## Os10g0574800, Os10g0574800 protein, Oryza sativa

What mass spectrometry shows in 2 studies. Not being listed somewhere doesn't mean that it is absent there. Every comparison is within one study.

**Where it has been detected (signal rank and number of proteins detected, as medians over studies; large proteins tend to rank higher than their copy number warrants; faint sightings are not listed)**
- seed	#1300 of 6000 (1 study)
- leaf	#2600 of 7700 (2 studies, 1700 to 3500)

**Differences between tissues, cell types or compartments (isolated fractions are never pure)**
- seed vs leaf — Oryza sativa — 3.7x higher (n=3)